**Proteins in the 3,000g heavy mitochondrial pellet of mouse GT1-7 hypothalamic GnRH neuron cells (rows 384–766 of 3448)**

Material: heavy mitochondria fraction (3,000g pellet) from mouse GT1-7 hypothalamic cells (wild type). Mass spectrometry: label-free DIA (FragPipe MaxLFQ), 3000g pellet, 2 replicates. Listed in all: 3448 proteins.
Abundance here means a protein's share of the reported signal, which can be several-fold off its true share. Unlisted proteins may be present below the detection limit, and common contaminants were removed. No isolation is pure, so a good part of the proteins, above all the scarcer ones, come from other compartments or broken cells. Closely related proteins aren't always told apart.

Lbr – Delta(14)-sterol reductase LBR: 0.052%
Cct8 – T-complex protein 1 subunit theta: 0.052%
Mthfd1l – Monofunctional C1-tetrahydrofolate synthase, mitochondrial: 0.052%
Tm9sf4 – Transmembrane 9 superfamily member 4: 0.052%
Paics – Bifunctional phosphoribosylaminoimidazole carboxylase/phosphoribosylaminoimidazole succinocarboxamide synthetase: 0.051%
Sec61b – Protein transport protein Sec61 subunit beta: 0.051%
Syncrip – Heterogeneous nuclear ribonucleoprotein Q: 0.051%
Picalm – Phosphatidylinositol-binding clathrin assembly protein: 0.051%
Atp5if1 – ATPase inhibitor, mitochondrial: 0.051%
Sptan1 – Spectrin alpha chain, non-erythrocytic 1: 0.051%
Rab21 – Ras-related protein Rab-21: 0.051%
Rpl38 – Large ribosomal subunit protein eL38: 0.051%
Cyp51a1 – Lanosterol 14-alpha demethylase: 0.051%
Sdf2 – Stromal cell-derived factor 2: 0.051%
Stip1 – Stress-induced-phosphoprotein 1: 0.05%
Cct6a – T-complex protein 1 subunit zeta: 0.05%
Pdk3 – [Pyruvate dehydrogenase (acetyl-transferring)] kinase isozyme 3, mitochondrial: 0.05%
Sdf2l1 – Stromal cell-derived factor 2-like protein 1: 0.05%
Acot13 – Acyl-coenzyme A thioesterase 13: 0.05%
Snd1 – Staphylococcal nuclease domain-containing protein 1: 0.049%
Prkar1a – cAMP-dependent protein kinase type I-alpha regulatory subunit: 0.049%
Mcm4 – DNA replication licensing factor MCM4: 0.049%
Ndufb9 – NADH dehydrogenase [ubiquinone] 1 beta subcomplex subunit 9: 0.049%
Cd99 – CD99 antigen: 0.049%
Hyou1 – Hypoxia up-regulated protein 1: 0.049%
Eif3c – Eukaryotic translation initiation factor 3 subunit C: 0.049%
Hdlbp – Vigilin: 0.049%
Slirp – SRA stem-loop-interacting RNA-binding protein, mitochondrial: 0.049%
Rps28 – Small ribosomal subunit protein eS28: 0.049%
Ndufb11 – NADH dehydrogenase [ubiquinone] 1 beta subcomplex subunit 11, mitochondrial: 0.049%
Pcbp1 – Poly(rC)-binding protein 1: 0.048%
G3bp1 – Ras GTPase-activating protein-binding protein 1: 0.048%
Eif4g1 – Eukaryotic translation initiation factor 4 gamma 1: 0.048%
Hnrnpl – Heterogeneous nuclear ribonucleoprotein L: 0.048%
Pdlim7 – PDZ and LIM domain protein 7: 0.048%
Get3 – ATPase GET3: 0.047%
C1qbp – Complement component 1 Q subcomponent-binding protein, mitochondrial: 0.047%
Hmox1 – Heme oxygenase 1: 0.047%
Septin7 – Septin-7: 0.047%
Stmn1 – Stathmin: 0.047%
Hmox2 – Heme oxygenase 2: 0.047%
Timm9 – Mitochondrial import inner membrane translocase subunit Tim9: 0.047%
Ndufs1 – NADH-ubiquinone oxidoreductase 75 kDa subunit, mitochondrial: 0.047%
Plec – Plectin: 0.047%
Srprb – Signal recognition particle receptor subunit beta: 0.047%
H2-K1 – H-2 class I histocompatibility antigen, K-B alpha chain: 0.047%
Prdx2 – Peroxiredoxin-2: 0.046%
Etfb – Electron transfer flavoprotein subunit beta: 0.046%
Cct3 – T-complex protein 1 subunit gamma: 0.046%
Degs1 – Sphingolipid delta(4)-desaturase DES1: 0.045%
Rnf13 – E3 ubiquitin-protein ligase RNF13: 0.045%
Cltb – Clathrin light chain B: 0.045%
Ndufs6 – NADH dehydrogenase [ubiquinone] iron-sulfur protein 6, mitochondrial: 0.045%
Psma5 – Proteasome subunit alpha type-5: 0.045%
Bsg – Basigin: 0.045%
Cct2 – T-complex protein 1 subunit beta: 0.045%
Rps24 – Small ribosomal subunit protein eS24: 0.045%
Cpd – Carboxypeptidase D: 0.045%
Khdrbs1 – KH domain-containing, RNA-binding, signal transduction-associated protein 1: 0.045%
Atp5f1d – ATP synthase F(1) complex subunit delta, mitochondrial: 0.044%
Opa1 – Dynamin-like GTPase OPA1, mitochondrial: 0.044%
Mtdh – Protein LYRIC: 0.044%
Rps15 – Small ribosomal subunit protein uS19: 0.043%
Cdh10 – Cadherin-10: 0.043%
Tjp1 – Tight junction protein 1: 0.043%
Lmnb1 – Lamin-B1: 0.043%
Tex264 – Testis-expressed protein 264 homolog: 0.043%
Emc7 – Endoplasmic reticulum membrane protein complex subunit 7: 0.043%
Psma6 – Proteasome subunit alpha type-6: 0.043%
Stx7 – Syntaxin-7: 0.042%
Tmed9 – Transmembrane emp24 domain-containing protein 9: 0.042%
Fkbp8 – Peptidyl-prolyl cis-trans isomerase FKBP8: 0.042%
Ndufa13 – NADH dehydrogenase [ubiquinone] 1 alpha subcomplex subunit 13: 0.042%
Arln – Sarcoplasmic/endoplasmic reticulum calcium ATPase regulator ARLN: 0.042%
Ssr4 – Translocon-associated protein subunit delta: 0.042%
Ywhah – 14-3-3 protein eta: 0.042%
Cct5 – T-complex protein 1 subunit epsilon: 0.042%
Lrp1 – Prolow-density lipoprotein receptor-related protein 1: 0.042%
Atp6v1a – V-type proton ATPase catalytic subunit A: 0.042%
Tln1 – Talin-1: 0.042%
Rhoa – Transforming protein RhoA: 0.042%
Nme2 – Nucleoside diphosphate kinase B: 0.041%
Plod1 – Procollagen-lysine,2-oxoglutarate 5-dioxygenase 1: 0.041%
Vps35 – Vacuolar protein sorting-associated protein 35: 0.041%
Atl2 – Atlastin-2: 0.041%
Cers2 – Ceramide synthase 2: 0.041%
Idh3g – Isocitrate dehydrogenase [NAD] subunit gamma 1, mitochondrial: 0.04%
Tmx3 – Protein disulfide-isomerase TMX3: 0.04%
Mthfd2 – Bifunctional methylenetetrahydrofolate dehydrogenase/cyclohydrolase, mitochondrial: 0.04%
Tmx1 – Thioredoxin-related transmembrane protein 1: 0.04%
Tamm41 – Phosphatidate cytidylyltransferase, mitochondrial: 0.04%
Hnrnph2 – Heterogeneous nuclear ribonucleoprotein H2: 0.04%
Ppp1ca – Serine/threonine-protein phosphatase PP1-alpha catalytic subunit: 0.04%
Sucla2 – Succinate--CoA ligase [ADP-forming] subunit beta, mitochondrial: 0.04%
Hnrnpf – Heterogeneous nuclear ribonucleoprotein F: 0.04%
Prnp – Major prion protein: 0.04%
Psmd6 – 26S proteasome non-ATPase regulatory subunit 6: 0.04%
Cdh2 – Cadherin-2: 0.04%
Htra2 – Serine protease HTRA2, mitochondrial: 0.04%
Rab34 – Ras-related protein Rab-34: 0.04%
Dynll1 – Dynein light chain 1, cytoplasmic: 0.04%
Fyn – Tyrosine-protein kinase Fyn: 0.04%
Rps12 – Small ribosomal subunit protein eS12: 0.04%
Cct7 – T-complex protein 1 subunit eta: 0.04%
Rtn3 – Reticulon-3: 0.04%
Erlin2 – Erlin-2: 0.04%
Pgrmc2 – Membrane-associated progesterone receptor component 2: 0.04%
Hmgb2 – High mobility group protein B2: 0.04%
Ddx5 – Probable ATP-dependent RNA helicase DDX5: 0.039%
Ptbp1 – Polypyrimidine tract-binding protein 1: 0.039%
Scamp3 – Secretory carrier-associated membrane protein 3: 0.039%
Eif3h – Eukaryotic translation initiation factor 3 subunit H: 0.039%
Abcf2 – ATP-binding cassette sub-family F member 2: 0.039%
Atp6v1e1 – V-type proton ATPase subunit E 1: 0.039%
Kpnb1 – Importin subunit beta-1: 0.039%
Ndufs8 – NADH dehydrogenase [ubiquinone] iron-sulfur protein 8, mitochondrial: 0.039%
Rab10 – Ras-related protein Rab-10: 0.039%
Lamtor1 – Ragulator complex protein LAMTOR1: 0.039%
Tuba3a – Tubulin alpha-3 chain: 0.039%
Cdh11 – Cadherin-11: 0.039%
Atad1 – Outer mitochondrial transmembrane helix translocase: 0.039%
Eif2s1 – Eukaryotic translation initiation factor 2 subunit 1: 0.038%
Anpep – Aminopeptidase N: 0.038%
Slc25a12 – Electrogenic aspartate/glutamate antiporter SLC25A12, mitochondrial: 0.038%
Cap1 – Adenylyl cyclase-associated protein 1: 0.038%
Cdc42 – Cell division control protein 42 homolog: 0.038%
Tmod3 – Tropomodulin-3: 0.038%
Vars1 – Valine--tRNA ligase: 0.038%
Bax – Apoptosis regulator BAX: 0.038%
Aldh18a1 – Delta-1-pyrroline-5-carboxylate synthase: 0.038%
Timm8a1 – Mitochondrial import inner membrane translocase subunit Tim8 A: 0.038%
Rab14 – Ras-related protein Rab-14: 0.038%
Tmpo – Lamina-associated polypeptide 2, isoforms alpha/zeta: 0.038%
Clpp – ATP-dependent Clp protease proteolytic subunit, mitochondrial: 0.038%
Map4 – Microtubule-associated protein 4: 0.038%
Rpl37 – Large ribosomal subunit protein eL37: 0.038%
Tap1 – Antigen peptide transporter 1: 0.038%
Atp6ap1 – V-type proton ATPase subunit S1: 0.038%
Ncln – BOS complex subunit NCLN: 0.037%
Ndufs5 – NADH dehydrogenase [ubiquinone] iron-sulfur protein 5: 0.037%
Lrpprc – Leucine-rich PPR motif-containing protein, mitochondrial: 0.037%
Tagln – Transgelin: 0.037%
Hnrnpab – Heterogeneous nuclear ribonucleoprotein A/B: 0.037%
Capza2 – F-actin-capping protein subunit alpha-2: 0.037%
Eif2s2 – Eukaryotic translation initiation factor 2 subunit 2: 0.037%
Atp1b3 – Sodium/potassium-transporting ATPase subunit beta-3: 0.037%
Oat – Ornithine aminotransferase, mitochondrial: 0.037%
Dlg1 – Disks large homolog 1: 0.037%
Dlat – Dihydrolipoyllysine-residue acetyltransferase component of pyruvate dehydrogenase complex, mitochondrial: 0.037%
Copa – Coatomer subunit alpha: 0.037%
Myadm – Myeloid-associated differentiation marker: 0.037%
Septin8 – Septin-8: 0.037%
Atp6v0d1 – V-type proton ATPase subunit d 1: 0.037%
Tfam – Transcription factor A, mitochondrial: 0.037%
Atp6v1g1 – V-type proton ATPase subunit G 1: 0.037%
Anxa1 – Annexin A1: 0.037%
Myh10 – Myosin-10: 0.036%
G3bp2 – Ras GTPase-activating protein-binding protein 2: 0.036%
Gfm1 – Elongation factor G, mitochondrial: 0.036%
Srsf6 – Serine/arginine-rich splicing factor 6: 0.036%
Etfa – Electron transfer flavoprotein subunit alpha, mitochondrial: 0.036%
Tm9sf3 – Transmembrane 9 superfamily member 3: 0.036%
Eno1 – Alpha-enolase: 0.036%
Map1lc3b – Microtubule-associated protein 1 light chain 3 beta: 0.036%
Afdn – Afadin: 0.036%
Btf3 – Transcription factor BTF3: 0.036%
M6pr – Cation-dependent mannose-6-phosphate receptor: 0.036%
Stx12 – Syntaxin-12: 0.036%
Ndufa2 – NADH dehydrogenase [ubiquinone] 1 alpha subcomplex subunit 2: 0.036%
Vamp3 – Vesicle-associated membrane protein 3: 0.036%
Cttn – Src substrate cortactin: 0.035%
Khsrp – Far upstream element-binding protein 2: 0.035%
Coa3 – Cytochrome c oxidase assembly factor 3 homolog, mitochondrial: 0.035%
Gng5 – Guanine nucleotide-binding protein G(I)/G(S)/G(O) subunit gamma-5: 0.035%
Mfge8 – Lactadherin: 0.035%
Rhoc – Rho-related GTP-binding protein RhoC: 0.035%
Por – NADPH--cytochrome P450 reductase: 0.035%
Dpysl3 – Dihydropyrimidinase-related protein 3: 0.035%
Timm10 – Mitochondrial import inner membrane translocase subunit Tim10: 0.035%
Maoa – Amine oxidase [flavin-containing] A: 0.035%
Cnn3 – Calponin-3: 0.035%
Ddx39b – Spliceosome RNA helicase Ddx39b: 0.035%
Psph – Phosphoserine phosphatase: 0.035%
Actr2 – Actin-related protein 2: 0.035%
Pakap – PALM2-AKAP2 fusion protein: 0.034%
Qsox2 – Sulfhydryl oxidase 2: 0.034%
Hip1 – Huntingtin-interacting protein 1: 0.034%
Ndufc2 – NADH dehydrogenase [ubiquinone] 1 subunit C2: 0.034%
Nsf – Vesicle-fusing ATPase: 0.034%
Psmc3 – 26S proteasome regulatory subunit 6A: 0.034%
Actr3 – Actin-related protein 3: 0.034%
Esyt1 – Extended synaptotagmin-1: 0.034%
Erp44 – Endoplasmic reticulum resident protein 44: 0.034%
Chchd6 – MICOS complex subunit Mic25: 0.034%
Ywhab – 14-3-3 protein beta/alpha: 0.034%
Hibch – 3-hydroxyisobutyryl-CoA hydrolase, mitochondrial: 0.034%
Rab1a – Ras-related protein Rab-1A: 0.034%
Uba1 – Ubiquitin-like modifier-activating enzyme 1: 0.034%
Ndufa5 – NADH dehydrogenase [ubiquinone] 1 alpha subcomplex subunit 5: 0.034%
Cbx3 – Chromobox protein homolog 3: 0.034%
Sfpq – Splicing factor, proline- and glutamine-rich: 0.034%
Pgam5 – Serine/threonine-protein phosphatase PGAM5, mitochondrial: 0.034%
Hnrnpdl – Heterogeneous nuclear ribonucleoprotein D-like: 0.034%
Stx4 – Syntaxin-4: 0.034%
H1-0 – Histone H1.0: 0.034%
Rab5a – Ras-related protein Rab-5A: 0.033%
Psmd2 – 26S proteasome non-ATPase regulatory subunit 2: 0.033%
Pck2 – Phosphoenolpyruvate carboxykinase [GTP], mitochondrial: 0.033%
Dcakd – Dephospho-CoA kinase domain-containing protein: 0.033%
Ndufv1 – NADH dehydrogenase [ubiquinone] flavoprotein 1, mitochondrial: 0.033%
Mov10 – Putative helicase MOV-10: 0.033%
Uggt1 – UDP-glucose:glycoprotein glucosyltransferase 1: 0.033%
Septin11 – Septin-11: 0.033%
Acot2 – Acyl-coenzyme A thioesterase 2, mitochondrial: 0.033%
Rhog – Rho-related GTP-binding protein RhoG: 0.033%
Endod1 – Endonuclease domain-containing 1 protein: 0.033%
Ap2a1 – AP-2 complex subunit alpha-1: 0.033%
Cnbp – CCHC-type zinc finger nucleic acid binding protein: 0.033%
Acadvl – Very long-chain specific acyl-CoA dehydrogenase, mitochondrial: 0.033%
Mcm5 – DNA replication licensing factor MCM5: 0.032%
Kif5b – Kinesin-1 heavy chain: 0.032%
Scfd1 – Sec1 family domain-containing protein 1: 0.032%
Csnk2a1 – Casein kinase II subunit alpha: 0.032%
Glipr2 – Golgi-associated plant pathogenesis-related protein 1: 0.032%
Eif3b – Eukaryotic translation initiation factor 3 subunit B: 0.032%
Slc25a1 – Tricarboxylate transport protein, mitochondrial: 0.032%
Yme1l1 – ATP-dependent zinc metalloprotease YME1L1: 0.032%
Fkbp2 – Peptidyl-prolyl cis-trans isomerase FKBP2: 0.032%
Lgmn – Legumain: 0.032%
Afg3l2 – Mitochondrial inner membrane m-AAA protease component AFG3L2: 0.032%
Ndufab1 – Acyl carrier protein, mitochondrial: 0.032%
Tap2 – Antigen peptide transporter 2: 0.032%
Tmed4 – Transmembrane emp24 domain-containing protein 4: 0.032%
Ap2s1 – AP-2 complex subunit sigma: 0.032%
Pcbp2 – Poly(rC)-binding protein 2: 0.032%
Acbd3 – Golgi resident protein GCP60: 0.032%
Ddx1 – ATP-dependent RNA helicase DDX1: 0.032%
Iqgap1 – Ras GTPase-activating-like protein IQGAP1: 0.032%
Csrp1 – Cysteine and glycine-rich protein 1: 0.032%
Ktn1 – Kinectin: 0.032%
Ssr3 – Translocon-associated protein subunit gamma: 0.032%
Ndufa10 – NADH dehydrogenase [ubiquinone] 1 alpha subcomplex subunit 10, mitochondrial: 0.031%
Arhgef2 – Rho guanine nucleotide exchange factor 2: 0.031%
Cst3 – Cystatin-C: 0.031%
Psmd11 – 26S proteasome non-ATPase regulatory subunit 11: 0.031%
Ppfibp1 – Liprin-beta-1: 0.031%
Igf2r – Cation-independent mannose-6-phosphate receptor: 0.031%
Mpp2 – MAGUK p55 subfamily member 2: 0.031%
H2bu2 – H2B.U histone 2: 0.031%
Atad3a – ATPase family AAA domain-containing protein 3A: 0.031%
Nipsnap2 – Protein NipSnap homolog 2: 0.031%
F3 – Tissue factor: 0.031%
Rab6a – Ras-related protein Rab-6A: 0.031%
Psmc6 – 26S proteasome regulatory subunit 10B: 0.031%
Ptk7 – Inactive tyrosine-protein kinase 7: 0.031%
Atp6ap2 – Renin receptor: 0.031%
Dync1h1 – Cytoplasmic dynein 1 heavy chain 1: 0.03%
Slc25a11 – Mitochondrial 2-oxoglutarate/malate carrier protein: 0.03%
Snrpe – Small nuclear ribonucleoprotein E: 0.03%
Acadm – Medium-chain specific acyl-CoA dehydrogenase, mitochondrial: 0.03%
Ssr2 – Translocon-associated protein subunit beta: 0.03%
Ube2v1 – Ubiquitin-conjugating enzyme E2 variant 1: 0.03%
Nceh1 – Neutral cholesterol ester hydrolase 1: 0.03%
Pdcd6ip – Programmed cell death 6-interacting protein: 0.03%
Rpa2 – Replication protein A 32 kDa subunit: 0.03%
Clta – Clathrin light chain A: 0.03%
Eif3f – Eukaryotic translation initiation factor 3 subunit F: 0.03%
Ppil1 – Peptidyl-prolyl cis-trans isomerase-like 1: 0.03%
Sec23a – Protein transport protein Sec23A: 0.03%
Pa2g4 – Proliferation-associated protein 2G4: 0.03%
Mrpl12 – Large ribosomal subunit protein bL12m: 0.029%
Dnajc19 – Mitochondrial import inner membrane translocase subunit TIM14: 0.029%
Higd1a – HIG1 domain family member 1A, mitochondrial: 0.029%
Dync1i2 – Cytoplasmic dynein 1 intermediate chain 2: 0.029%
Rplp2 – Large ribosomal subunit protein P2: 0.029%
Hk2 – Hexokinase-2: 0.029%
Snrpd3 – Small nuclear ribonucleoprotein Sm D3: 0.029%
Marcks – Myristoylated alanine-rich C-kinase substrate: 0.029%
Eloc – Elongin-C: 0.029%
Apool – MICOS complex subunit Mic27: 0.029%
Nomo1 – BOS complex subunit NOMO1: 0.029%
Plgrkt – Plasminogen receptor (KT): 0.029%
Tomm6 – Mitochondrial import receptor subunit TOM6 homolog: 0.029%
Tardbp – TAR DNA-binding protein 43: 0.029%
Mtch1 – Mitochondrial carrier homolog 1: 0.029%
Dynlrb1 – Dynein light chain roadblock-type 1: 0.029%
Vta1 – Vacuolar protein sorting-associated protein VTA1 homolog: 0.029%
Ociad1 – OCIA domain-containing protein 1: 0.029%
Cat – Catalase: 0.029%
Pcmt1 – Protein-L-isoaspartate(D-aspartate) O-methyltransferase: 0.029%
Eif4b – Eukaryotic translation initiation factor 4B: 0.029%
Agk – Acylglycerol kinase, mitochondrial: 0.029%
C4b – Complement C4-B: 0.029%
Ppp2r1a – Serine/threonine-protein phosphatase 2A 65 kDa regulatory subunit A alpha isoform: 0.029%
Csnk2b – Casein kinase II subunit beta: 0.029%
Sec61g – Protein transport protein Sec61 subunit gamma: 0.029%
Ldlr – Low-density lipoprotein receptor: 0.029%
Stub1 – E3 ubiquitin-protein ligase CHIP: 0.029%
Arhgdia – Rho GDP-dissociation inhibitor 1: 0.029%
Pgam1 – Phosphoglycerate mutase 1: 0.029%
Tubb2a – Tubulin beta-2A chain: 0.029%
Lasp1 – LIM and SH3 domain protein 1: 0.029%
Ndufb4 – NADH dehydrogenase [ubiquinone] 1 beta subcomplex subunit 4: 0.029%
Slc5a7 – High affinity choline transporter 1: 0.029%
Comtd1 – Catechol O-methyltransferase domain-containing protein 1: 0.029%
Nap1l4 – Nucleosome assembly protein 1-like 4: 0.028%
Alyref – THO complex subunit 4: 0.028%
Fkbp1a – Peptidyl-prolyl cis-trans isomerase FKBP1A: 0.028%
Mapre1 – Microtubule-associated protein RP/EB family member 1: 0.028%
Txndc5 – Thioredoxin domain-containing protein 5: 0.028%
Sdhc – Succinate dehydrogenase cytochrome b560 subunit, mitochondrial: 0.028%
Ogdh – 2-oxoglutarate dehydrogenase complex component E1: 0.028%
Nras – GTPase NRas: 0.028%
Hs2st1 – Heparan sulfate 2-O-sulfotransferase 1: 0.028%
Rbbp7 – Histone-binding protein RBBP7: 0.028%
Psmc2 – 26S proteasome regulatory subunit 7: 0.028%
Slc7a1 – High affinity cationic amino acid transporter 1: 0.028%
Ech1 – Delta(3,5)-Delta(2,4)-dienoyl-CoA isomerase, mitochondrial: 0.028%
Cisd2 – CDGSH iron-sulfur domain-containing protein 2: 0.028%
Arpc1b – Actin-related protein 2/3 complex subunit 1B: 0.028%
Dars1 – Aspartate--tRNA ligase, cytoplasmic: 0.028%
Atp6v1d – V-type proton ATPase subunit D: 0.028%
Add1 – Alpha-adducin: 0.028%
Rabac1 – Prenylated Rab acceptor protein 1: 0.028%
Fasn – Fatty acid synthase: 0.028%
Tmem9 – Proton-transporting V-type ATPase complex assembly regulator TMEM9: 0.028%
Timm13 – Mitochondrial import inner membrane translocase subunit Tim13: 0.028%
Mmut – Methylmalonyl-CoA mutase, mitochondrial: 0.028%
Lnpep – Leucyl-cystinyl aminopeptidase: 0.028%
Fxr1 – RNA-binding protein FXR1: 0.028%
Plp2 – Proteolipid protein 2: 0.027%
Tomm22 – Mitochondrial import receptor subunit TOM22 homolog: 0.027%
Chchd2 – Coiled-coil-helix-coiled-coil-helix domain-containing protein 2: 0.027%
Atp5mk – ATP synthase F(0) complex subunit k, mitochondrial: 0.027%
Gls – Glutaminase kidney isoform, mitochondrial: 0.027%
Myo1c – Unconventional myosin-Ic: 0.027%
Eif1 – Eukaryotic translation initiation factor 1: 0.027%
Rell1 – RELT-like protein 1: 0.027%
Septin2 – Septin-2: 0.027%
Cct4 – T-complex protein 1 subunit delta: 0.027%
Dnaja3 – DnaJ homolog subfamily A member 3, mitochondrial: 0.027%
Fech – Ferrochelatase, mitochondrial: 0.027%
Eif4a3 – Eukaryotic initiation factor 4A-III: 0.027%
Apmap – Adipocyte plasma membrane-associated protein: 0.027%
Wdr1 – WD repeat-containing protein 1: 0.027%
Clpb – Mitochondrial disaggregase: 0.027%
Septin9 – Septin-9: 0.027%
Arhgdib – Rho GDP-dissociation inhibitor 2: 0.027%
Txnl1 – Thioredoxin-like protein 1: 0.027%
Trim28 – Transcription intermediary factor 1-beta: 0.027%
Sgta – Small glutamine-rich tetratricopeptide repeat-containing protein alpha: 0.027%
Ndufaf2 – NADH dehydrogenase [ubiquinone] 1 alpha subcomplex assembly factor 2: 0.027%
Rtcb – RNA-splicing ligase RtcB homolog: 0.027%
Fcgrt – IgG receptor FcRn large subunit p51: 0.026%
Nrp1 – Neuropilin-1: 0.026%
Dhx15 – ATP-dependent RNA helicase DHX15: 0.026%
Nherf2 – Na(+)/H(+) exchange regulatory cofactor NHE-RF2: 0.026%
Vma12 – Vacuolar ATPase assembly protein VMA12: 0.026%
Ncam1 – Neural cell adhesion molecule 1: 0.026%
Acsl3 – Fatty acid CoA ligase Acsl3: 0.026%
Arfgap2 – ADP-ribosylation factor GTPase-activating protein 2: 0.026%
Hnrnpc – Heterogeneous nuclear ribonucleoproteins C1/C2: 0.026%
Arf4 – ADP-ribosylation factor 4: 0.026%
Cisd3 – CDGSH iron-sulfur domain-containing protein 3, mitochondrial: 0.026%
Ppif – Peptidyl-prolyl cis-trans isomerase F, mitochondrial: 0.026%
Palm – Paralemmin-1: 0.026%
Eif3g – Eukaryotic translation initiation factor 3 subunit G: 0.026%
Eif4a2 – Eukaryotic initiation factor 4A-II: 0.026%
Prrc2a – Protein PRRC2A: 0.026%
Sh3glb1 – Endophilin-B1: 0.026%
Pfkl – ATP-dependent 6-phosphofructokinase, liver type: 0.026%
Arsb – Arylsulfatase B: 0.026%
Aimp1 – Aminoacyl tRNA synthase complex-interacting multifunctional protein 1: 0.026%
Napa – Alpha-soluble NSF attachment protein: 0.026%
Fads1 – Acyl-CoA (8-3)-desaturase: 0.026%
Atp2b1 – Plasma membrane calcium-transporting ATPase 1: 0.026%
Ndufa9 – NADH dehydrogenase [ubiquinone] 1 alpha subcomplex subunit 9, mitochondrial: 0.026%
Mtarc2 – Mitochondrial amidoxime reducing component 2: 0.025%
Clic4 – Chloride intracellular channel protein 4: 0.025%
Eif2s3x – Eukaryotic translation initiation factor 2 subunit 3, X-linked: 0.025%
Sfxn1 – Sideroflexin-1: 0.025%
Tpd52l2 – Tumor protein D54: 0.025%
Cacybp – Calcyclin-binding protein: 0.025%